# Danio rerio coq8b Atypical kinase COQ8B, mitochondrial

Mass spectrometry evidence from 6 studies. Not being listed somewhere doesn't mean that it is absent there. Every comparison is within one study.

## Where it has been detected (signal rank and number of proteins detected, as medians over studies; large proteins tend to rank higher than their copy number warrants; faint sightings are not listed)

• retina  #280 of 1300 (1 study)
• brain  #360 of 800 (1 study)
• embryo  #1500 of 3800 (1 study)
• larval trunk  #3000 of 5700 (1 study)
• liver  #3100 of 5200 (1 study)
• larva  #3700 of 6000 (1 study)